== Mycobacterium tuberculosis Rv1697 (SteA-like C-terminal domain-containing protein) [O33198] ==

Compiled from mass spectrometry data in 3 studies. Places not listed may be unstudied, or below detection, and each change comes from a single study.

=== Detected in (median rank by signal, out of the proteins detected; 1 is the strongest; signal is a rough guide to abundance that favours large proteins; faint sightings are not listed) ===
cultured cells — no. 980 of 2500 (3 studies, 640 to 1100)

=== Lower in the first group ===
Mycobacterium tuberculosis H37Rv cultured in Middlebrook 7H9 broth | DETA/NO (20 h) vs untreated | 6-fold (n=3)
cell lysate of Mycobacterium tuberculosis clinical isolate S169 cultures | acid stress pH 4.5 vs pH 6.5 | 2.5-fold (n=3)